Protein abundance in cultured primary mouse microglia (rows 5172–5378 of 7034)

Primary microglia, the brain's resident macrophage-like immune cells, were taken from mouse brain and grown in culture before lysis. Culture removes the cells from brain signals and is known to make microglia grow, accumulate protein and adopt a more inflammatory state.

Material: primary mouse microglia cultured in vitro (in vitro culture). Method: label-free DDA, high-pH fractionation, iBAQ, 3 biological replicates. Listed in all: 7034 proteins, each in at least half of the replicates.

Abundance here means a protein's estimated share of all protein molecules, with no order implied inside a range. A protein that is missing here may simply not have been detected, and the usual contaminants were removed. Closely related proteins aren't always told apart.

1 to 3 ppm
Abcb1b (ATP-dependent translocase ABCB1) [P06795]; Abhd5 (1-acylglycerol-3-phosphate O-acyltransferase ABHD5) [Q9DBL9]; Ache (Acetylcholinesterase) [P21836]; Acot1 (Acyl-coenzyme A thioesterase 1) [O55137]; Acot11 (Acyl-coenzyme A thioesterase 11) [Q8VHQ9]; Acsf3 (Malonate--CoA ligase ACSF3, mitochondrial) [Q3URE1]; Acsl3 (Fatty acid CoA ligase Acsl3) [Q9CZW4]; Actr8 (Actin-related protein 8) [Q8R2S9]; Afg1l (AFG1-like ATPase) [Q3V384]; Akt3 (RAC-gamma serine/threonine-protein kinase) [Q9WUA6]; Alg14 (UDP-N-acetylglucosamine transferase subunit ALG14) [Q9D081]; Ambra1 (Activating molecule in BECN1-regulated autophagy protein 1) [A2AH22]; Ap4b1 (AP-4 complex subunit beta-1) [Q9WV76]; Ap4e1 (AP-4 complex subunit epsilon-1) [Q80V94]; Arhgap10 (Rho GTPase-activating protein 10) [Q6Y5D8]; Arhgef12 (Rho guanine nucleotide exchange factor 12) [Q8R4H2]; Arid1b (AT-rich interactive domain-containing protein 1B) [E9Q4N7]; Arl14ep (ARL14 effector protein) [Q8BIX3]; Arl6ip6 (ADP-ribosylation factor-like protein 6-interacting protein 6) [Q8BH07]; Arvcf (Splicing regulator ARVCF) [P98203]; Aspn (Asporin) [Q99MQ4]; Baz1a (Bromodomain adjacent to zinc finger domain protein 1A) [O88379]; Baz2b (Bromodomain adjacent to zinc finger domain protein 2B) [A2AUY4]; Bcan (Brevican core protein) [Q61361].
Bckdha (2-oxoisovalerate dehydrogenase subunit alpha, mitochondrial) [P50136]; Bfar (Bifunctional apoptosis regulator) [Q8R079]; Camsap2 (Calmodulin-regulated spectrin-associated protein 2) [Q8C1B1]; Cbll1 (E3 ubiquitin-protein ligase Hakai) [Q9JIY2]; Cdc40 (Pre-mRNA-processing factor 17) [Q9DC48]; Cdk19 (Cyclin-dependent kinase 19) [Q8BWD8]; Cetn3 (Centrin-3) [O35648]; Cgas (Cyclic GMP-AMP synthase) [Q8C6L5]; Chka (Choline kinase alpha) [O54804]; Col4a1 (Collagen alpha-1(IV) chain) [P02463]; Col6a3 (Collagen, type VI, alpha 3) [J3QQ16]; Comp (Cartilage oligomeric matrix protein) [Q9R0G6]; Copz2 (Coatomer subunit zeta-2) [Q9JHH9]; Crebbp (Histone lysine acetyltransferase CREBBP) [P45481]; Cstf2t (Cleavage stimulation factor subunit 2 tau variant) [Q8C7E9]; Ctdnep1 (CTD nuclear envelope phosphatase 1) [Q3TP92]; Cyld (Ubiquitin carboxyl-terminal hydrolase CYLD) [Q80TQ2]; Dcaf13 (DDB1- and CUL4-associated factor 13) [Q6PAC3]; Ddx52 (Probable ATP-dependent RNA helicase DDX52) [Q8K301]; Dennd1a (DENN domain-containing protein 1A) [Q8K382]; Dgkd (Diacylglycerol kinase delta) [E9PUQ8]; Dhps (Deoxyhypusine synthase) [Q3TXU5]; Dhx16 (Pre-mRNA-splicing factor ATP-dependent RNA helicase DHX16) [G3X8X0]; Dna2 (DNA replication ATP-dependent helicase/nuclease DNA2) [Q6ZQJ5].
Dok2 (Docking protein 2) [O70469]; Ecscr (Endothelial cell-specific chemotaxis regulator) [Q3TZW0]; Eepd1 (Endonuclease/exonuclease/phosphatase family domain-containing protein 1) [Q3TGW2]; Ehd2 (EH domain-containing protein 2) [Q8BH64]; Elp4 (Elongator complex protein 4) [Q9ER73]; Endog (Endonuclease G, mitochondrial) [O08600]; Epsti1 (Epithelial-stromal interaction protein 1) [Q8VDI1]; Ercc4 (DNA repair endonuclease XPF) [Q9QZD4]; Evi2a (Protein EVI2A) [P20934]; Fah (Fumarylacetoacetase) [P35505]; Farp1 (FERM, ARHGEF and pleckstrin domain-containing protein 1) [F8VPU2]; Fbxo45 (F-box/SPRY domain-containing protein 1) [Q8K3B1]; Fbxw11 (F-box/WD repeat-containing protein 11) [Q5SRY7]; Foxp4 (Forkhead box protein P4) [Q9DBY0]; Gab1 (GRB2-associated-binding protein 1) [Q9QYY0]; Gas6 (Growth arrest-specific protein 6) [Q61592]; Gnl2 (Nucleolar GTP-binding protein 2) [Q99LH1]; Gpn1 (GPN-loop GTPase 1) [Q8VCE2]; Gpr107 (Protein GPR107) [Q8BUV8]; Gpr183 (G-protein coupled receptor 183) [Q3U6B2]; Grap (GRB2-related adapter protein) [Q9CX99]; Gsdma/Gsdma2 (Gasdermin-A) [Q9EST1]; Gsdme (Gasdermin-E) [Q9Z2D3]; Gtf2a2 (Transcription initiation factor IIA subunit 2) [Q80ZM7].
Gtf3c1 (General transcription factor 3C polypeptide 1) [Q8K284]; Gtf3c5 (General transcription factor 3C polypeptide 5) [Q8R2T8]; Hapln1 (Hyaluronan and proteoglycan link protein 1) [Q9QUP5]; Hdac5 (Histone deacetylase 5) [Q9Z2V6]; Hook2 (Protein Hook homolog 2) [Q7TMK6]; Hps1 (BLOC-3 complex member HPS1) [O08983]; Icoslg (ICOS ligand) [Q9JHJ8]; Ifnar2 (Interferon alpha/beta receptor 2) [O35664]; Il10rb (Interleukin-10 receptor subunit beta) [Q61190]; Ints10 (Integrator complex subunit 10) [Q8K2A7]; Ints4 (Integrator complex subunit 4) [Q8CIM8]; Ints5 (Integrator complex subunit 5) [Q8CHT3]; Irgq (Immunity-related GTPase family Q protein) [Q8VIM9]; Itprid2 (Protein ITPRID2) [Q922B9]; Jag1 (Protein jagged-1) [Q9QXX0]; Kin (DNA/RNA-binding protein KIN17) [Q8K339]; Klkb1 (Plasma kallikrein) [P26262]; Kyat1 (Kynurenine--oxoglutarate transaminase 1) [Q8BTY1]; L3hypdh (Trans-L-3-hydroxyproline dehydratase) [Q9CXA2]; Limk1 (LIM domain kinase 1) [P53668]; Loxl2 (Lysyl oxidase homolog 2) [P58022]; Lrba (Lipopolysaccharide-responsive and beige-like anchor protein) [Q9ESE1]; Macir (Macrophage immunometabolism regulator) [Q8VEB3]; Madd (MAP kinase-activating death domain protein) [Q80U28].
Map3k20 (Mitogen-activated protein kinase kinase kinase 20) [Q9ESL4]; Mapkap1 (Target of rapamycin complex 2 subunit MAPKAP1) [Q8BKH7]; Mdfic (MyoD family inhibitor domain-containing protein) [Q8BX65]; Meak7 (MTOR-associated protein MEAK7) [Q8K0P3]; Med8 (Mediator of RNA polymerase II transcription subunit 8) [Q9D7W5]; Mfn1 (Mitofusin-1) [Q811U4]; Mfsd3 (Major facilitator superfamily domain-containing protein 3) [Q5U419]; Mgll (Monoglyceride lipase) [O35678]; Mlkl (Mixed lineage kinase domain-like protein) [Q9D2Y4]; Mob3a (MOB kinase activator 3A) [Q8BSU7]; Mpp7 (MAGUK p55 subfamily member 7) [Q8BVD5]; Mpv17l2 (Mpv17-like protein 2) [Q8VIK2]; Mrps18c (Small ribosomal subunit protein bS18m) [Q8R2L5]; Mta3 (Metastasis-associated protein MTA3) [Q924K8]; Mtif2 (Translation initiation factor IF-2, mitochondrial) [Q91YJ5]; Mul1 (Mitochondrial ubiquitin ligase activator of NFKB 1) [Q8VCM5]; Naa11 (N-alpha-acetyltransferase 11) [Q3UX61]; Nabp2 (SOSS complex subunit B1) [Q8R2Y9]; Nbas (Neuroblastoma amplified sequence) [E9Q411]; Ncor2 (Nuclear receptor corepressor 2) [Q9WU42]; Ngdn (Neuroguidin) [Q9DB96]; Nipbl (Nipped-B-like protein) [Q6KCD5]; Noc4l (Nucleolar complex protein 4 homolog) [Q8BHY2]; Nol6 (Nucleolar protein 6) [Q8R5K4].
Notch1 (Neurogenic locus notch homolog protein 1) [Q01705]; Nvl (Nuclear valosin-containing protein-like) [Q9DBY8]; Oas2 (2'-5'-oligoadenylate synthase 2) [E9Q9A9]; Palmd (Palmdelphin) [Q9JHU2]; Pank3 (Pantothenate kinase 3) [Q8R2W9]; Pank4 (4'-phosphopantetheine phosphatase) [Q80YV4]; Parl (Presenilin-associated rhomboid-like protein, mitochondrial) [Q5XJY4]; Pgghg (Protein-glucosylgalactosylhydroxylysine glucosidase) [Q8BP56]; Phka2 (Phosphorylase b kinase regulatory subunit alpha, liver isoform) [Q8BWJ3]; Phyh (Phytanoyl-CoA dioxygenase, peroxisomal) [O35386]; Pign (GPI ethanolamine phosphate transferase 1) [Q9R1S3]; Plpp3 (Phospholipid phosphatase 3) [Q99JY8]; Pogz (Pogo transposable element with ZNF domain) [Q8BZH4]; Pold2 (DNA polymerase delta subunit 2) [O35654]; Pom121 (Nuclear envelope pore membrane protein POM 121) [Q8K3Z9]; Pop4 (Ribonuclease P protein subunit p29) [Q9CR08]; Ppp1r10 (Serine/threonine-protein phosphatase 1 regulatory subunit 10) [Q80W00]; Ppp2r5b (Serine/threonine-protein phosphatase 2A 56 kDa regulatory subunit beta isoform) [Q6PD28]; Ptpro (Receptor-type tyrosine-protein phosphatase O) [E9Q612]; Pwwp2b (PWWP domain containing 2B) [Q3TYY8]; Q922M7 (Ashwin); R3hdm1 (R3H domain containing 1) [E9Q9Q2]; Rbbp6 (E3 ubiquitin-protein ligase RBBP6) [P97868]; Rbpms (RNA-binding protein with multiple splicing) [Q9WVB0].
Rce1 (CAAX prenyl protease 2) [P57791]; Relb (Transcription factor RelB) [Q04863]; Retsat (All-trans-retinol 13,14-reductase) [Q64FW2]; Rexo4 (RNA exonuclease 4) [Q6PAQ4]; Rgl2 (Ral guanine nucleotide dissociation stimulator-like 2) [Q61193]; Rgl3 (Ral guanine nucleotide dissociation stimulator-like 3) [Q3UYI5]; Rgp1 (RAB6A-GEF complex partner protein 2) [Q8BHT7]; Rpap1 (RNA polymerase II-associated protein 1) [Q80TE0]; Rps6kb1 (Ribosomal protein S6 kinase beta-1) [Q8BSK8]; Rrp12 (RRP12-like protein) [Q6P5B0]; Rrp15 (RRP15-like protein) [Q9CYX7]; Rrp7a (Ribosomal RNA-processing protein 7 homolog A) [Q9D1C9]; Rsf1 (Remodeling and spacing factor 1) [E9PWW9]; Scaf1 (Splicing factor, arginine/serine-rich 19) [Q5U4C3]; Scrn2 (Secernin-2) [Q8VCA8]; Sec14l1 (SEC14-like protein 1) [A8Y5H7]; Sergef (Secretion-regulating guanine nucleotide exchange factor) [Q80YD6]; Sfrp1 (Secreted frizzled-related protein 1) [Q8C4U3]; Sfswap (Splicing factor, suppressor of white-apricot homolog) [Q3USH5]; Sft2d2 (Vesicle transport protein SFT2B) [Q8VD57]; Shfl (Shiftless antiviral inhibitor of ribosomal frameshifting protein homolog) [Q8CAK3]; Sike1 (Suppressor of IKBKE 1) [Q9CPR7]; Slc16a2 (Monocarboxylate transporter 8) [O70324]; Slc25a40 (Mitochondrial glutathione transporter SLC25A40) [Q8BGP6].
Slc25a51 (Mitochondrial nicotinamide adenine dinucleotide transporter SLC25A51) [Q5HZI9]; Slc38a2 (Sodium-coupled neutral amino acid symporter 2) [Q8CFE6]; Slc4a10 (Sodium-driven chloride bicarbonate exchanger) [Q5DTL9]; Slc6a11 (Sodium- and chloride-dependent GABA transporter 3) [P31650]; Smg1 (Serine/threonine-protein kinase SMG1) [Q8BKX6]; Smim12 (Small integral membrane protein 12) [Q78RX3]; Srek1ip1 (Protein SREK1IP1) [Q4V9W2]; St6gal1 (Beta-galactoside alpha-2,6-sialyltransferase 1) [Q64685]; Stk17b (Serine/threonine-protein kinase 17B) [Q8BG48]; Syt2 (Synaptotagmin-2) [P46097]; Taf4 (TATA-box binding protein associated factor 4) [E9QAP7]; Taf9 (Transcription initiation factor TFIID subunit 9) [Q8VI33]; Tax1bp1 (Tax1-binding protein 1 homolog) [Q3UKC1]; Tbc1d8 (TBC1 domain family member 8) [Q9Z1A9]; Tcn2 (Transcobalamin-2) [O88968]; Tefm (Transcription elongation factor, mitochondrial) [Q5SSK3]; Tm7sf2 (Delta(14)-sterol reductase TM7SF2) [Q71KT5]; Tmub2 (Transmembrane and ubiquitin-like domain-containing protein 2) [Q3V209]; Tpd52l1 (Tumor protein D53) [O54818]; Tpst2 (Protein-tyrosine sulfotransferase 2) [O88856]; Traf3 (TNF receptor-associated factor 3) [Q60803]; Trim12a (Tripartite motif-containing protein 12A) [Q99PQ1]; Trim33 (E3 ubiquitin-protein ligase TRIM33) [Q99PP7]; Tsc1 (Hamartin) [Q9EP53].
Ttc33 (Tetratricopeptide repeat protein 33) [Q9D6K7]; Ubac1 (Ubiquitin-associated domain-containing protein 1) [Q8VDI7]; Ube2j2 (Ubiquitin-conjugating enzyme E2 J2) [Q6P073]; Ubr5 (E3 ubiquitin-protein ligase UBR5) [Q80TP3]; Unc119 (Protein unc-119 homolog A) [Q9Z2R6]; Upf3b (UPF3 regulator of nonsense transcripts homolog B (yeast)) [Q3ULL6]; Usp16 (Ubiquitin carboxyl-terminal hydrolase 16) [Q99LG0]; Wipi1 (WD repeat domain phosphoinositide-interacting protein 1) [Q8R3E3]; Xiap (E3 ubiquitin-protein ligase XIAP) [Q60989]; Xylb (Xylulose kinase) [Q3TNA1]; Yipf1 (Protein YIPF1) [Q91VU1]; Yrdc (Threonylcarbamoyl-AMP synthase) [Q3U5F4]; Zcchc4 (rRNA N(6)-adenosine-methyltransferase ZCCHC4) [Q8BKW4]; Zfand1 (AN1-type zinc finger protein 1) [Q8BFR6]; Znf148 (Zinc finger protein 148) [Q61624].